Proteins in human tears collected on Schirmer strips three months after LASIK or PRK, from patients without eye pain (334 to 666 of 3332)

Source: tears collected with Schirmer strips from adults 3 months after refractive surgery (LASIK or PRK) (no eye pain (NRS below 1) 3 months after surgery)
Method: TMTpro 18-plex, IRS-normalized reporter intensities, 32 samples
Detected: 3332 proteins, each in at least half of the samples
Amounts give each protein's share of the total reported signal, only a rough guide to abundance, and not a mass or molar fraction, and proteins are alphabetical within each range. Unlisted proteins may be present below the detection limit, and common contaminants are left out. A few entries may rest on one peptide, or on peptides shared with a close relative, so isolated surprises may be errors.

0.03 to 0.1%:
Latexin (LXN) [Q9BS40]
N-acetylneuraminate-9-phosphate synthase (NANS) [Q9NR45]
Large ribosomal subunit protein uL23 (RPL23A) [P62750]
Quinone oxidoreductase PIG3 (TP53I3) [Q53FA7]
Tyrosine--tRNA ligase, cytoplasmic (YARS1) [P54577]

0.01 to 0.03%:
Putative protein-lysine deacylase ABHD14B (ABHD14B) [Q96IU4]
ATP-citrate synthase (ACLY) [P53396]
Cytoplasmic aconitate hydratase (ACO1) [P21399]
Alpha-actinin-1 (ACTN1) [P12814]
Adenosine kinase (ADK) [P55263]
Adenylosuccinate synthetase isozyme 2 (ADSS2) [P30520]
Glycogen debranching enzyme (AGL) [P35573]
Angiotensinogen (AGT) [P01019]
Aminoacyl tRNA synthase complex-interacting multifunctional protein 1 (AIMP1) [Q12904]
Adenylate kinase isoenzyme 1 (AK1) [P00568]
Delta-aminolevulinic acid dehydratase (ALAD) [P13716]
CD166 antigen (ALCAM) [Q13740]
Aldehyde dehydrogenase family 16 member A1 (ALDH16A1) [Q8IZ83]
Alpha-aminoadipic semialdehyde dehydrogenase (ALDH7A1) [P49419]
Protein AMBP (AMBP) [P02760]
Angiogenin (ANG) [P03950]
Annexin A6 (ANXA6) [P08133]
Annexin A7 (ANXA7) [P20073]
AP-1 complex subunit beta-1 (AP1B1) [Q10567]
Acylamino-acid-releasing enzyme (APEH) [P13798]
Apolipoprotein E (APOE) [P02649]
Adenine phosphoribosyltransferase (APRT) [P07741]
Aquaporin-5 (AQP5) [P55064]
ADP-ribosylation factor 3 (ARF3) [P61204]
Actin-related protein 2/3 complex subunit 3 (ARPC3) [O15145]
Actin-related protein 2/3 complex subunit 4 (ARPC4) [P59998]
Actin-related protein 2/3 complex subunit 5 (ARPC5) [O15511]
Acid ceramidase (ASAH1) [Q13510]
Argininosuccinate lyase (ASL) [P04424]
Aspartyl/asparaginyl beta-hydroxylase (ASPH) [Q12797]
Sarcoplasmic/endoplasmic reticulum calcium ATPase 2 (ATP2A2) [P16615]
ATP synthase F(1) complex subunit beta, mitochondrial (ATP5F1B) [P06576]
V-type proton ATPase subunit B, brain isoform (ATP6V1B2) [P21281]
V-type proton ATPase subunit E 1 (ATP6V1E1) [P36543]
Attractin (ATRN) [O75882]
BAG family molecular chaperone regulator 1 (BAG1) [Q99933]
Gamma-butyrobetaine dioxygenase (BBOX1) [O75936]
Breast carcinoma-amplified sequence 1 (BCAS1) [O75363]
Bleomycin hydrolase (BLMH) [Q13867]
Biliverdin reductase A (BLVRA) [P53004]
3'(2'),5'-bisphosphate nucleotidase 1 (BPNT1) [O95861]
BRO1 domain-containing protein BROX (BROX) [Q5VW32]
eIF5-mimic protein 2 (BZW1) [Q7L1Q6]
Complement C2 (C2) [P06681]
C4b-binding protein alpha chain (C4BPA) [P04003]
Calcium-binding protein 39 (CAB39) [Q9Y376]
Calnexin (CANX) [P27824]
Calpain-5 (CAPN5) [O15484]
Calpain small subunit 1 (CAPNS1) [P04632]
Calcyphosin (CAPS) [Q13938]
F-actin-capping protein subunit alpha-1 (CAPZA1) [P52907]
F-actin-capping protein subunit alpha-2 (CAPZA2) [P47755]
F-actin-capping protein subunit beta (CAPZB) [P47756]
Catalase (CAT) [P04040]
Coiled-coil domain-containing protein 6 (CCDC6) [Q16204]
Monocyte differentiation antigen CD14 (CD14) [P08571]
CD59 glycoprotein (CD59) [P13987]
CD9 antigen (CD9) [P21926]
Hsp90 co-chaperone Cdc37 (CDC37) [Q16543]
Cadherin-1 (CDH1) [P12830]
Charged multivesicular body protein 4b (CHMP4B) [Q9H444]
Chloride intracellular channel protein 6 (CLIC6) [Q96NY7]
Carboxymethylenebutenolidase homolog (CMBL) [Q96DG6]
Coatomer subunit gamma-1 (COPG1) [Q9Y678]
Coronin-1A (CORO1A) [P31146]
Copine-3 (CPNE3) [O75131]
Serine/threonine-protein phosphatase CPPED1 (CPPED1) [Q9BRF8]
Cellular retinoic acid-binding protein 2 (CRABP2) [P29373]
Cysteine-rich protein 1 (CRIP1) [P50238]
Catenin alpha-1 (CTNNA1) [P35221]
CTP synthase 1 (CTPS1) [P17812]
Dipeptidyl peptidase 1 (CTSC) [P53634]
Pro-cathepsin H (CTSH) [P09668]
Src substrate cortactin (CTTN) [Q14247]
Cullin-3 (CUL3) [Q13618]
Cytoplasmic FMR1-interacting protein 1 (CYFIP1) [Q7L576]
Dynactin subunit 1 (DCTN1) [Q14203]
Dynactin subunit 2 (DCTN2) [Q13561]
D-dopachrome decarboxylase (DDT) [P30046]
ATP-dependent RNA helicase DDX1 (DDX1) [Q92499]
ATP-dependent RNA helicase DDX19B (DDX19B) [Q9UMR2]
Deoxyribose-phosphate aldolase (DERA) [Q9Y315]
Dynamin-2 (DNM2) [P50570]
Aspartyl aminopeptidase (DNPEP) [Q9ULA0]
Dihydropyrimidine dehydrogenase [NADP(+)] (DPYD) [Q12882]
Enoyl-CoA hydratase, mitochondrial (ECHS1) [P30084]
Elongation factor 1-beta (EEF1B2) [P24534]
EF-hand domain-containing protein D2 (EFHD2) [Q96C19]
Eukaryotic translation initiation factor 1A, X-chromosomal (EIF1AX) [P47813]
Eukaryotic translation initiation factor 2 subunit 3 (EIF2S3) [P41091]
Eukaryotic translation initiation factor 3 subunit A (EIF3A) [Q14152]
Eukaryotic translation initiation factor 3 subunit C (EIF3C) [Q99613]
Eukaryotic initiation factor 4A-I (EIF4A1) [P60842]
Eukaryotic initiation factor 4A-II (EIF4A2) [Q14240]
Eukaryotic translation initiation factor 4 gamma 1 (EIF4G1) [Q04637]
Band 4.1-like protein 1 (EPB41L1) [Q9H4G0]
Endoplasmic reticulum aminopeptidase 1 (ERAP1) [Q9NZ08]
ERO1-like protein alpha (ERO1A) [Q96HE7]
Endoplasmic reticulum resident protein 29 (ERP29) [P30040]
Eukaryotic peptide chain release factor subunit 1 (ETF1) [P62495]
Envoplakin (EVPL) [Q92817]
Coagulation factor V (F5) [P12259]
Fatty acid synthase (FASN) [P49327]
Fumarate hydratase, mitochondrial (FH) [P07954]
Peptidyl-prolyl cis-trans isomerase FKBP4 (FKBP4) [Q02790]
Fibronectin (FN1) [P02751]
Galactose mutarotase (GALM) [Q96C23]
N-acetylgalactosaminyltransferase 7 (GALNT7) [Q86SF2]
Trifunctional purine biosynthetic protein adenosine-3 (GART) [P22102]
Guanylate-binding protein 1 (GBP1) [P32455]
Rab GDP dissociation inhibitor alpha (GDI1) [P31150]
GDP-L-fucose synthase (GFUS) [Q13630]
Gamma-glutamylcyclotransferase (GGCT) [O75223]
Golgi apparatus protein 1 (GLG1) [Q92896]
Lactoylglutathione lyase (GLO1) [Q04760]
Glutamate dehydrogenase 1, mitochondrial (GLUD1) [P00367]
GMP reductase 2 (GMPR2) [Q9P2T1]
Glucosamine-6-phosphate deaminase 1 (GNPDA1) [P46926]
Aspartate aminotransferase, cytoplasmic (GOT1) [P17174]
Glyoxylate reductase/hydroxypyruvate reductase (GRHPR) [Q9UBQ7]
Progranulin (GRN) [P28799]
Eukaryotic peptide chain release factor GTP-binding subunit ERF3A (GSPT1) [P15170]
Glycogenin-1 (GYG1) [P46976]
Histone H1.5 (H1-5) [P16401]
Trifunctional enzyme subunit alpha, mitochondrial (HADHA) [P40939]
Trifunctional enzyme subunit beta, mitochondrial (HADHB) [P55084]
Histidine--tRNA ligase, cytoplasmic (HARS1) [P12081]
Heme-binding protein 2 (HEBP2) [Q9Y5Z4]
Beta-hexosaminidase subunit beta (HEXB) [P07686]
Adenosine 5'-monophosphoramidase HINT1 (HINT1) [P49773]
Hexokinase-1 (HK1) [P19367]
Heterogeneous nuclear ribonucleoprotein A1 (HNRNPA1) [P09651]
Heterogeneous nuclear ribonucleoproteins A2/B1 (HNRNPA2B1) [P22626]
Heterogeneous nuclear ribonucleoproteins C1/C2 (HNRNPC) [P07910]
Heterogeneous nuclear ribonucleoprotein U (HNRNPU) [Q00839]
60 kDa heat shock protein, mitochondrial (HSPD1) [P10809]
10 kDa heat shock protein, mitochondrial (HSPE1) [P61604]
Serine protease HTRA1 (HTRA1) [Q92743]
E3 ubiquitin-protein ligase HUWE1 (HUWE1) [Q7Z6Z7]
Isoleucine--tRNA ligase, cytoplasmic (IARS1) [P41252]
Insulin-like growth factor-binding protein 1 (IGFBP1) [P08833]
Immunoglobulin heavy constant gamma 4 (IGHG4) [P01861]
Immunoglobulin heavy variable 4-4 (IGHV4-4) [A0A075B6R2]
Immunoglobulin heavy variable 6-1 (IGHV6-1) [A0A0B4J1U7]
Immunoglobulin kappa variable 3-20 (IGKV3-20) [P01619]
Immunoglobulin kappa variable 3D-15 (IGKV3D-15) [A0A087WSY6]
Immunoglobulin kappa variable 4-1 (IGKV4-1) [P06312]
Immunoglobulin lambda variable 3-9 (IGLV3-9) [A0A075B6K5]
Inositol monophosphatase 1 (IMPA1) [P29218]
Junction plakoglobin (JUP) [P14923]
Lysine--tRNA ligase (KARS1) [Q15046]
LIM and SH3 domain protein 1 (LASP1) [Q14847]
Plastin-2 (LCP1) [P13796]
Lumican (LUM) [P51884]
Core histone macro-H2A.1 (MACROH2A1) [O75367]
Mitogen-activated protein kinase 1 (MAPK1) [P28482]
Mitogen-activated protein kinase 3 (MAPK3) [P27361]
Microtubule-associated protein RP/EB family member 1 (MAPRE1) [Q15691]
S-adenosylmethionine synthase isoform type-2 (MAT2A) [P31153]
Myoglobin (MB) [P02144]
Myeloperoxidase (MPO) [P05164]
Moesin (MSN) [P26038]
S-methyl-5'-thioadenosine phosphorylase (MTAP) [Q13126]
Interferon-induced GTP-binding protein Mx1 (MX1) [P20591]
Unconventional myosin-Id (MYO1D) [O94832]
Myoferlin (MYOF) [Q9NZM1]
N-acetyl-D-glucosamine kinase (NAGK) [Q9UJ70]
Nucleosome assembly protein 1-like 4 (NAP1L4) [Q99733]
Nck-associated protein 1 (NCKAP1) [Q9Y2A7]
Nucleolin (NCL) [P19338]
Protein NDRG1 (NDRG1) [Q92597]
Protein NDRG2 (NDRG2) [Q9UN36]
Na(+)/H(+) exchange regulatory cofactor NHE-RF1 (NHERF1) [O14745]
Omega-amidase NIT2 (NIT2) [Q9NQR4]
Nucleoside diphosphate kinase A (NME1) [P15531]
NPC intracellular cholesterol transporter 2 (NPC2) [P61916]
Nucleophosmin (NPM1) [P06748]
5'(3')-deoxyribonucleotidase, cytosolic type (NT5C) [Q8TCD5]
Cytosolic purine 5'-nucleotidase (NT5C2) [P49902]
Nuclear migration protein nudC (NUDC) [Q9Y266]
ADP-sugar pyrophosphatase (NUDT5) [Q9UKK9]
Opiorphin prepropeptide (OPRPN) [Q99935]
Alpha-1-acid glycoprotein 2 (ORM2) [P19652]
Oxysterol-binding protein 1 (OSBP) [P22059]
Ubiquitin thioesterase OTUB1 (OTUB1) [Q96FW1]
Proliferation-associated protein 2G4 (PA2G4) [Q9UQ80]
Bifunctional phosphoribosylaminoimidazole carboxylase/phosphoribosylaminoimidazole succinocarboxamide synthetase (PAICS) [P22234]
Protein-L-isoaspartate(D-aspartate) O-methyltransferase (PCMT1) [P22061]
Programmed cell death protein 4 (PDCD4) [Q53EL6]
Pyridoxal kinase (PDXK) [O00764]
Phosphatidylethanolamine-binding protein 4 (PEBP4) [Q96S96]
Xaa-Pro dipeptidase (PEPD) [P12955]
ATP-dependent 6-phosphofructokinase, muscle type (PFKM) [P08237]
ATP-dependent 6-phosphofructokinase, platelet type (PFKP) [Q01813]
6-phosphogluconolactonase (PGLS) [O95336]
14 kDa phosphohistidine phosphatase (PHPT1) [Q9NRX4]
Procollagen-lysine,2-oxoglutarate 5-dioxygenase 1 (PLOD1) [Q02809]
Phosphomannomutase 2 (PMM2) [O15305]
Phosphopantothenate--cysteine ligase (PPCS) [Q9HAB8]
Protein phosphatase 1 regulatory subunit 7 (PPP1R7) [Q15435]
Serine/threonine-protein phosphatase 2A 55 kDa regulatory subunit B alpha isoform (PPP2R2A) [P63151]
Protein kinase C delta type (PRKCD) [Q05655]
Glucosidase 2 subunit beta (PRKCSH) [P14314]
Proteasome subunit alpha type-2 (PSMA2) [P25787]
Proteasome subunit alpha type-4 (PSMA4) [P25789]
Proteasome subunit alpha type-5 (PSMA5) [P28066]
Proteasome subunit beta type-10 (PSMB10) [P40306]
Proteasome subunit beta type-3 (PSMB3) [P49720]
Proteasome subunit beta type-4 (PSMB4) [P28070]
Proteasome subunit beta type-8 (PSMB8) [P28062]
26S proteasome regulatory subunit 4 (PSMC1) [P62191]
26S proteasome regulatory subunit 6B (PSMC4) [P43686]
26S proteasome regulatory subunit 8 (PSMC5) [P62195]
26S proteasome regulatory subunit 10B (PSMC6) [P62333]
26S proteasome non-ATPase regulatory subunit 1 (PSMD1) [Q99460]
26S proteasome non-ATPase regulatory subunit 11 (PSMD11) [O00231]
26S proteasome non-ATPase regulatory subunit 12 (PSMD12) [O00232]
26S proteasome non-ATPase regulatory subunit 13 (PSMD13) [Q9UNM6]
26S proteasome non-ATPase regulatory subunit 14 (PSMD14) [O00487]
26S proteasome non-ATPase regulatory subunit 5 (PSMD5) [Q16401]
N-acetyltaurine hydrolase (PTER) [Q96BW5]
Prostaglandin E synthase 3 (PTGES3) [Q15185]
Glutamine--tRNA ligase (QARS1) [P47897]
Ras-related protein Rab-11B (RAB11B) [Q15907]
Ras-related protein Rab-14 (RAB14) [P61106]
Ras-related protein Rab-1A (RAB1A) [P62820]
Ras-related protein Rab-2A (RAB2A) [P61019]
Ras-related protein Rab-7a (RAB7A) [P51149]
Geranylgeranyl transferase type-2 subunit alpha (RABGGTA) [Q92696]
Small ribosomal subunit protein RACK1 (RACK1) [P63244]
UV excision repair protein RAD23 homolog B (RAD23B) [P54727]
GTP-binding nuclear protein Ran (RAN) [P62826]
Retinoic acid receptor responder protein 1 (RARRES1) [P49788]
Retinol-binding protein 4 (RBP4) [P02753]
Reticulocalbin-1 (RCN1) [Q15293]
Ribonuclease T2 (RNASET2) [O00584]
Large ribosomal subunit protein uL1 (RPL10A) [P62906]
Large ribosomal subunit protein uL11 (RPL12) [P30050]
Large ribosomal subunit protein eL20 (RPL18A) [Q02543]
Large ribosomal subunit protein eL27 (RPL27) [P61353]
Large ribosomal subunit protein eL33 (RPL35A) [P18077]
Large ribosomal subunit protein uL18 (RPL5) [P46777]
Large ribosomal subunit protein uL10 (RPLP0) [P05388]
Dolichyl-diphosphooligosaccharide--protein glycosyltransferase subunit 1 (RPN1) [P04843]
Small ribosomal subunit protein eS10 (RPS10) [P46783]
Small ribosomal subunit protein uS17 (RPS11) [P62280]
Small ribosomal subunit protein eS12 (RPS12) [P25398]
Small ribosomal subunit protein uS15 (RPS13) [P62277]
Small ribosomal subunit protein uS9 (RPS16) [P62249]
Small ribosomal subunit protein eS17 (RPS17) [P08708]
Small ribosomal subunit protein eS19 (RPS19) [P39019]
Small ribosomal subunit protein uS5 (RPS2) [P15880]
Small ribosomal subunit protein uS10 (RPS20) [P60866]
Small ribosomal subunit protein eS25 (RPS25) [P62851]
Small ribosomal subunit protein eS1 (RPS3A) [P61247]
Small ribosomal subunit protein eS4, X isoform (RPS4X) [P62701]
Small ribosomal subunit protein uS7 (RPS5) [P46782]
Ribosomal protein S6 kinase alpha-3 (RPS6KA3) [P51812]
Small ribosomal subunit protein eS7 (RPS7) [P62081]
Small ribosomal subunit protein uS2 (RPSA) [P08865]
Ribosome-binding protein 1 (RRBP1) [Q9P2E9]
RNA-splicing ligase RtcB homolog (RTCB) [Q9Y3I0]
Protein S100-A11 (S100A11) [P31949]
Protein S100-A13 (S100A13) [Q99584]
Sciellin (SCEL) [O95171]
Secernin-1 (SCRN1) [Q12765]
Protein transport protein Sec31A (SEC31A) [O94979]
Septin-2 (SEPTIN2) [Q15019]
Septin-7 (SEPTIN7) [Q16181]
Thyroxine-binding globulin (SERPINA7) [P05543]
Plasminogen activator inhibitor 2 (SERPINB2) [P05120]
Serpin B6 (SERPINB6) [P35237]
Heparin cofactor 2 (SERPIND1) [P05546]
Pigment epithelium-derived factor (SERPINF1) [P36955]
Alpha-2-antiplasmin (SERPINF2) [P08697]
Neuroserpin (SERPINI1) [Q99574]
Adapter SH3BGRL (SH3BGRL) [O75368]
Endophilin-B2 (SH3GLB2) [Q9NR46]
Serine hydroxymethyltransferase, cytosolic (SHMT1) [P34896]
Shootin-1 (SHTN1) [A0MZ66]
Solute carrier family 12 member 2 (SLC12A2) [P55011]
Solute carrier family 25 member 3 (SLC25A3) [Q00325]
STE20-like serine/threonine-protein kinase (SLK) [Q9H2G2]
Sorting nexin-2 (SNX2) [O60749]
Sorting nexin-6 (SNX6) [Q9UNH7]
Superoxide dismutase [Mn], mitochondrial (SOD2) [P04179]
Spectrin beta chain, non-erythrocytic 1 (SPTBN1) [Q01082]
Sulfide:quinone oxidoreductase, mitochondrial (SQOR) [Q9Y6N5]
Protein phosphatase Slingshot homolog 3 (SSH3) [Q8TE77]
Signal transducer and activator of transcription 3 (STAT3) [P40763]
Metalloreductase STEAP4 (STEAP4) [Q687X5]
Stomatin (STOM) [P27105]
Serine-threonine kinase receptor-associated protein (STRAP) [Q9Y3F4]
Tumor-associated calcium signal transducer 2 (TACSTD2) [P09758]
Threonine--tRNA ligase 1, cytoplasmic (TARS1) [P26639]
Tubulin-specific chaperone A (TBCA) [O75347]
Testin (TES) [Q9UGI8]
Tight junction protein 2 (TJP2) [Q9UDY2]
Tropomodulin-3 (TMOD3) [Q9NYL9]
Tropomyosin alpha-3 chain (TPM3) [P06753]
Tripeptidyl-peptidase 1 (TPP1) [O14773]
Tripartite motif-containing protein 16 (TRIM16) [O95361]
E3 ubiquitin/ISG15 ligase TRIM25 (TRIM25) [Q14258]
Tripartite motif-containing protein 29 (TRIM29) [Q14134]
Tumor susceptibility gene 101 protein (TSG101) [Q99816]
Twinfilin-1 (TWF1) [Q12792]
Thioredoxin-like protein 1 (TXNL1) [O43396]
Ubiquitin-conjugating enzyme E2 L3 (UBE2L3) [P68036]
Ubiquitin-conjugating enzyme E2 N (UBE2N) [P61088]
UDP-glucose:glycoprotein glucosyltransferase 1 (UGGT1) [Q9NYU2]
Uridine 5'-monophosphate synthase (UMPS) [P11172]
Ubiquitin carboxyl-terminal hydrolase 14 (USP14) [P54578]
Proto-oncogene vav (VAV1) [P15498]
Non-selective voltage-gated ion channel VDAC1 (VDAC1) [P21796]
Vimentin (VIM) [P08670]
Intermembrane lipid transfer protein VPS13C (VPS13C) [Q709C8]
Vacuolar protein sorting-associated protein 29 (VPS29) [Q9UBQ0]
Vacuolar protein sorting-associated protein 35 (VPS35) [Q96QK1]
Vacuolar protein sorting-associated protein 4B (VPS4B) [O75351]
Vitronectin (VTN) [P04004]
von Willebrand factor A domain-containing protein 5A (VWA5A) [O00534]
Exportin-1 (XPO1) [O14980]
X-ray repair cross-complementing protein 5 (XRCC5) [P13010]
X-ray repair cross-complementing protein 6 (XRCC6) [P12956]
14-3-3 protein beta/alpha (YWHAB) [P31946]
14-3-3 protein gamma (YWHAG) [P61981]
14-3-3 protein eta (YWHAH) [Q04917]
14-3-3 protein theta (YWHAQ) [P27348]